UBE2I – Ubiquitin conjugating enzyme E2 I, Macaca fascicularis

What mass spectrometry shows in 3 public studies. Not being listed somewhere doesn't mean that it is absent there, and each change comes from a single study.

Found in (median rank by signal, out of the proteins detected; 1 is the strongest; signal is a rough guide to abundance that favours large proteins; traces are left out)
- cerebral cortex [no. 1900 of 5300 (1 study)]
- spinal cord [no. 2400 of 5200 (1 study)]
- liver [no. 2600 of 4300 (1 study)]

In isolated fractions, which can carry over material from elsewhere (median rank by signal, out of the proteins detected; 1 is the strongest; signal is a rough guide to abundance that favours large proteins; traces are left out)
- cerebral cortex, synaptosomes [no. 1000 of 7900 (1 study)]